Title: Homo sapiens UBASH3B (Ubiquitin-associated and SH3 domain-containing protein B) (entries 1 to 208 of 417)

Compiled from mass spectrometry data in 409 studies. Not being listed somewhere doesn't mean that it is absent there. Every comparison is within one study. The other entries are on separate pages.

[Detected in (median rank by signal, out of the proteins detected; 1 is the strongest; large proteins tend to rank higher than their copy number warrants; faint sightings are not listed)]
  KG-1a cells — rank 400 of 6000 (1 study)
  platelets — rank 330 of 3100 (7 studies, 180 to 960)
  SEM cells — rank 580 of 8100 (1 study)
  blood platelets — rank 370 of 2600 (4 studies, 290 to 560)
  HEL cells — rank 590 of 5500 (1 study)
  ME-1 cells — rank 690 of 5800 (1 study)
  HFFF2 cells — rank 950 of 6700 (1 study)
  COR-L24 cells — rank 1100 of 8500 (1 study)
  luminal progenitor cells — rank 1100 of 5800 (1 study)
  hTERT RPE-1 cells — rank 1300 of 7100 (3 studies, 760 to 1600)
  HEL92.1.7 cells — rank 1200 of 5800 (1 study)
  MEG-01 cells — rank 1300 of 7300 (2 studies, 1100 to 1600)
  thrombus — rank 550 of 1200 (1 study)
  TEX cells — rank 1300 of 6800 (1 study)
  renal proximal tubular epithelial cells — rank 1400 of 7500 (1 study)
  renal proximal tubular epithelial cells (Homo sapiens with BK polyomavirus) — rank 1500 of 7500 (1 study)
  peripheral blood mononuclear cells — rank 1400 of 6100 (4 studies, 460 to 2400)
  MRC-5 cells (Homo sapiens with Simian adenovirus Y25 with Severe acute respiratory syndrome coronavirus 2) — rank 1400 of 5900 (1 study)
  LM2 cells — rank 1600 of 7400 (1 study)
  SK-HEP-1 cells — rank 1100 of 3600 (1 study)
  kidney tubular epithelial cells — rank 1800 of 9200 (1 study)
  Kasumi-1 cells — rank 1200 of 4500 (3 studies, 1100 to 1800)
  143B cells — rank 1200 of 4500 (1 study)
  PEER cells — rank 1100 of 3400 (1 study)
  RS4;11 cells — rank 1400 of 5800 (1 study)
  HSB-2 cells — rank 1100 of 3300 (1 study)
  mesangial cells — rank 1600 of 6800 (1 study)
  A549 cells (Homo sapiens with Simian adenovirus Y25 with Severe acute respiratory syndrome coronavirus 2) — rank 1700 of 6400 (1 study)
  NCI-H1568 cells — rank 1800 of 7200 (1 study)
  foreskin fibroblasts — rank 1800 of 7200 (1 study)
  midbrain organoids — rank 1700 of 6300 (1 study)
  BLM cells — rank 1900 of 7700 (1 study)
  LOUCY cells — rank 1300 of 3600 (1 study)
  fibroblasts (Homo sapiens with Murine respirovirus) — rank 1900 of 7300 (1 study)
  osteoblasts — rank 1800 of 7100 (1 study)
  soleus muscle — rank 1700 of 5800 (1 study)
  EBC-1 cells — rank 1900 of 7100 (1 study)
  Calu-3 cells (Homo sapiens with Severe acute respiratory syndrome coronavirus 2) — rank 2000 of 7400 (3 studies, 1300 to 5200)
  NCI-H2030 cells — rank 1700 of 5600 (2 studies, 1100 to 2300)
  MRC-5 cells — rank 1600 of 4700 (2 studies, 1500 to 1700)
  U937 cells — rank 2000 of 6800 (2 studies, 1000 to 2900)
  K029A cells — rank 1900 of 6300 (1 study)
  MOLT-16 cells — rank 1400 of 3400 (1 study)
  BT-20 cells — rank 2200 of 8100 (1 study)
  1BR3-hTERT cells — rank 2100 of 7400 (1 study)
  TIG-3 cells — rank 2000 of 6700 (1 study)
  SNU-C5 cells (Homo sapiens with Escherichia coli) — rank 2400 of 9100 (1 study)
  HFFF-TERT fibroblasts (Homo sapiens with Vaccinia virus) — rank 2100 of 6900 (2 studies, 1700 to 2400)
  Panc-1 cells — rank 2000 of 6600 (5 studies, 1500 to 2700)
  HUVEC-CS cells — rank 1900 of 5900 (1 study)
  NCI-H1975 cells — rank 2200 of 7900 (1 study)
  fibroblasts — rank 2100 of 7000 (4 studies, 930 to 4600)
  SNU-C5 cells — rank 2300 of 8000 (1 study)
  BT-549 cells — rank 2200 of 7200 (2 studies, 1900 to 2400)
  pleura — rank 1900 of 5500 (1 study)
  IMR-90 cells — rank 2200 of 7500 (1 study)
  HFFF-TERT fibroblasts — rank 2200 of 6900 (2 studies, 1900 to 2500)
  HT-1080 cells — rank 2200 of 6600 (4 studies, 1400 to 3200)
  HFFF-TERT fibroblasts (Homo sapiens with human cytomegalovirus) — rank 2000 of 5800 (1 study)
  ALL-SIL cells — rank 1500 of 3300 (1 study)
  RPE1 cells — rank 1800 of 4600 (3 studies, 1500 to 2000)
  cerebellum — rank 1600 of 3700 (5 studies, 1200 to 1800)
  UT-7 cells — rank 2100 of 5900 (1 study)
  HMC3 cells — rank 2400 of 8100 (2 studies, 1800 to 3100)
  A549-ACE2 cells (Homo sapiens with Severe acute respiratory syndrome coronavirus 2) — rank 2100 of 6000 (2 studies, 1900 to 2300)
  blood neutrophils — rank 1700 of 3900 (8 studies, middle half 1500 to 2100)
  CD4+CCR6+ T cells — rank 1900 of 5000 (1 study)
  CHME3 cells — rank 1700 of 3800 (1 study)
  GSC456 glioblastoma stem cells — rank 2400 of 7000 (1 study)
  cartilage chondrocytes — rank 1600 of 3100 (1 study)
  JHOC-5 cells — rank 2400 of 6900 (2 studies, 2200 to 2600)
  articular chondrocytes — rank 2500 of 7200 (1 study)
  gingival fibroblasts (Homo sapiens with Human alphaherpesvirus 1) — rank 2100 of 5200 (1 study)
  organotypic epidermis — rank 2400 of 6700 (1 study)
  SNU-423 cells — rank 2400 of 6600 (1 study)
  skin organoid epidermis — rank 2500 of 7100 (1 study)
  placenta barrier model — rank 2500 of 7000 (1 study)
  iPSC-derived neurons — rank 2500 of 6800 (4 studies, 1500 to 4200)
  CFPAC-1 cells — rank 1400 of 2100 (1 study)
  bone marrow stromal stem cells — rank 1800 of 3700 (1 study)
  fibroblasts (Homo sapiens with Human betaherpesvirus 5) — rank 2500 of 6900 (1 study)
  valve interstitial cells — rank 2600 of 7600 (1 study)
  bone marrow mesenchymal stem cells — rank 2200 of 5500 (2 studies, 2200 to 2300)
  A549-ACE2 cells — rank 2300 of 6000 (2 studies, 2200 to 2500)
  monocyte-derived mature dendritic cells (Homo sapiens with Human alphaherpesvirus 1) — rank 1900 of 3900 (1 study)
  SCaBER cells — rank 2200 of 5400 (1 study)
  intermediate monocytes — rank 2000 of 4100 (1 study)
  KARPAS-45 cells — rank 1800 of 3400 (1 study)
  mature monocyte-derived dendritic cells (Homo sapiens with human herpesvirus 1) — rank 1900 of 3800 (1 study)
  A-498 cells — rank 2700 of 7400 (1 study)
  A549-ACE2 cells (Homo sapiens with Severe acute respiratory syndrome-related coronavirus) — rank 2400 of 5700 (1 study)
  PC-3 cells — rank 2500 of 6500 (2 studies, 2400 to 2600)
  thymus — rank 1700 of 3100 (1 study)
  HFFF2 cells (Homo sapiens with Human betaherpesvirus 5) — rank 2600 of 6800 (1 study)
  colon organoids — rank 2700 of 7500 (1 study)
  pelvis bone marrow — rank 2400 of 5500 (1 study)
  blood — rank 1900 of 3400 (1 study)
  MDA-MB-231 cells — rank 2400 of 5700 (20 studies, middle half 1600 to 3200)
  head and neck squamous cell carcinoma tumor — rank 3100 of 9200 (1 study)
  induced neurons — rank 2900 of 7800 (2 studies, 2700 to 3000)
  dental pulp stem cells — rank 2100 of 4400 (1 study)
  naive T cells — rank 2400 of 5400 (1 study)
  LPS141 cells — rank 2700 of 6600 (1 study)
  tumor-associated macrophages — rank 2200 of 4700 (2 studies, 1100 to 3300)
  MelJuSo cells — rank 2700 of 6700 (1 study)
  LGG275 astrocytoma cells — rank 2400 of 5300 (1 study)
  glioma stem cells — rank 3000 of 8500 (2 studies, 2900 to 3200)
  intrahepatic cholangiocarcinoma cell lines — rank 1700 of 2700 (1 study)
  iPSC-derived astrocytes (Homo sapiens with JC polyomavirus) — rank 2900 of 7600 (1 study)
  keratinocytes — rank 2300 of 4900 (1 study)
  osteosarcoma cells — rank 2800 of 7100 (1 study)
  epidermis of skin equivalent — rank 2000 of 3700 (1 study)
  giant cell tumor of bone cells — rank 2800 of 7000 (1 study)
  pelvis — rank 2500 of 5400 (1 study)
  iPSC-derived microglia — rank 2800 of 6700 (2 studies, 2600 to 2900)
  MDA-MB-231-LM2 cells — rank 2500 of 5600 (1 study)
  LP-1 cells — rank 3000 of 8100 (1 study)
  neutrophils — rank 1900 of 3100 (4 studies, 920 to 2100)
  A549-hACE2 cells (Homo sapiens with Severe acute respiratory syndrome coronavirus 2) — rank 2800 of 6700 (1 study)
  chronic lymphocytic leukemia cells — rank 2100 of 3800 (3 studies, 1100 to 2400)
  A549 cells — rank 2800 of 6900 (21 studies, middle half 2300 to 4000)
  monocyte-derived macrophages — rank 2600 of 5700 (4 studies, 2000 to 4000)
  SET-2 cells — rank 2600 of 5900 (1 study)
  Purkinje cells — rank 2000 of 3400 (1 study)
  mature monocyte-derived dendritic cells — rank 2100 of 3800 (1 study)
  NALM-6 cells — rank 3100 of 8100 (1 study)
  LN-229 cells — rank 1900 of 2900 (1 study)
  A375 cells — rank 2700 of 6100 (11 studies, middle half 2200 to 3000)
  HK-2 cells (Homo sapiens with Severe acute respiratory syndrome coronavirus 2) — rank 2300 of 4300 (1 study)
  cancer-associated fibroblasts — rank 2800 of 6400 (1 study)
  SK-MEL-147 cells — rank 3100 of 8000 (1 study)
  1321N1 cells — rank 3700 of 11000 (1 study)
  mesenchymal stem cells — rank 3100 of 7500 (1 study)
  RPTEC/TERT1 cells — rank 2200 of 4000 (1 study)
  AML blasts — rank 2500 of 5000 (1 study)
  memory T cells — rank 2600 of 5500 (1 study)
  HPB-ALL cells — rank 2000 of 3200 (1 study)
  monocyte-derived mature dendritic cells — rank 2200 of 3900 (1 study)
  PSN1 cells — rank 3400 of 8900 (1 study)
  spleen — rank 2100 of 3200 (1 study)
  A549-hACE2 cells — rank 3000 of 6700 (1 study)
  Jurkat cells — rank 3100 of 7100 (10 studies, middle half 2800 to 4300)
  GAMG cells — rank 3100 of 7000 (2 studies)
  vertebra — rank 2800 of 5700 (1 study)
  A431 cells — rank 3300 of 7900 (1 study)
  cervical squamous cell carcinoma cells — rank 3000 of 6300 (1 study)
  iPSC-derived macrophages — rank 3000 of 6400 (2 studies, 2400 to 3600)
  MDA-MB-468 cells — rank 3100 of 6700 (3 studies, 2900 to 3400)
  Hep3B2.1-7 cells — rank 3000 of 6600 (1 study)
  A549 cells (Homo sapiens with Influenza A virus) — rank 3200 of 7100 (4 studies, 2900 to 3900)
  DU145 cells — rank 2900 of 6000 (1 study)
  LX-2 cells — rank 3300 of 7300 (2 studies, 2900 to 3600)
  KG-1 cells — rank 3000 of 6000 (1 study)
  LS1034 cells — rank 3400 of 7900 (1 study)
  BJ-5ta cells — rank 3100 of 6400 (1 study)
  RKO cells — rank 3200 of 7000 (1 study)
  THP-1 macrophages — rank 3100 of 6300 (2 studies, 2100 to 4000)
  iPSC-derived endothelial cells — rank 3200 of 6700 (1 study)
  dermal fibroblasts — rank 3000 of 6100 (4 studies, 2700 to 4300)
  DLD-1 cells — rank 3500 of 8100 (2 studies, 1600 to 5500)
  microglia — rank 3300 of 7200 (1 study)
  cholangiocytes — rank 3400 of 7500 (1 study)
  Huh7 cells — rank 3800 of 9000 (2 studies, 3400 to 4100)
  OE33 cells — rank 2900 of 5500 (1 study)
  trophectoderm-like cells — rank 3700 of 8600 (1 study)
  mature monocyte-derived dendritic cells (Homo sapiens with human herpesvirus 2) — rank 2500 of 3800 (1 study)
  vertebra bone marrow — rank 3000 of 5400 (1 study)
  diffuse intrinsic pontine glioma cells — rank 2600 of 4100 (1 study)
  coronary artery smooth muscle cells — rank 2600 of 4000 (1 study)
  UM-UC-3 cells — rank 2600 of 4100 (2 studies, 2200 to 3100)
  skull — rank 2900 of 5100 (1 study)
  dermal microvascular endothelial cells — rank 3400 of 6700 (2 studies, 2800 to 4000)
  iPSC-derived cardiomyocytes — rank 4300 of 11000 (1 study)
  urothelial cells (Homo sapiens with BK polyomavirus) — rank 3600 of 7500 (1 study)
  colorectal cancer organoids — rank 3400 of 6400 (1 study)
  iPSC-derived cortical neurons — rank 2900 of 4600 (1 study)
  urothelial cells — rank 3700 of 7500 (1 study)
  iPSC-derived dopaminergic neurons — rank 4000 of 8800 (1 study)
  prefrontal cortex — rank 3900 of 8500 (1 study)
  iPSC-derived astrocytes — rank 3500 of 6900 (2 studies, 3200 to 3900)
  MOLT-4 cells — rank 3200 of 5600 (2 studies, 2400 to 4000)
  embryonic stem cells — rank 4000 of 9000 (1 study)
  SK-MEL-2 cells — rank 3500 of 6600 (1 study)
  Ishikawa cells — rank 3500 of 6800 (1 study)
  OVCAR-8 cells — rank 3400 of 6300 (2 studies, 2800 to 4000)
  WM239A cells — rank 3600 of 7200 (1 study)
  A375R cells — rank 3200 of 5600 (1 study)
  Hs 578T cells — rank 3300 of 5800 (1 study)
  SNU-387 cells — rank 3400 of 6300 (2 studies, 3000 to 3800)
  intestinal epithelial cell monolayers — rank 3200 of 5500 (1 study)
  pancreatic stellate cells — rank 2800 of 4200 (1 study)
  enteroids — rank 3400 of 6300 (1 study)
  AML cells — rank 3300 of 5800 (2 studies, 3100 to 3500)
  AC16 cells (Homo sapiens with Severe acute respiratory syndrome coronavirus 2) — rank 2900 of 4400 (1 study)
  prostate cancer cells — rank 4000 of 8400 (2 studies, 1600 to 6400)
  CA1 region of hippocampus — rank 3200 of 5300 (1 study)
  brain endothelial cells — rank 4000 of 8500 (1 study)
  brain microvascular endothelial cells — rank 3500 of 6300 (2 studies, 2000 to 5000)
  medulloblastoma — rank 3900 of 7700 (2 studies, 2400 to 5300)
  cortical organoids — rank 3500 of 6100 (1 study)
  cultured adipocytes — rank 3400 of 6000 (1 study)
  skin fibroblasts — rank 3400 of 5700 (3 studies, 2900 to 4500)
  MIA PaCa-2 cells — rank 3200 of 4900 (1 study)
  Ramos cells — rank 3800 of 6800 (1 study)
  U1 cells (Homo sapiens with Human immunodeficiency virus 1) — rank 3700 of 6400 (1 study)
  AMO-1 cells — rank 3300 of 5300 (1 study)
  proximal tubular epithelial cells — rank 3700 of 6400 (1 study)
  CD34+ hematopoietic stem/progenitor cells — rank 3900 of 7000 (1 study)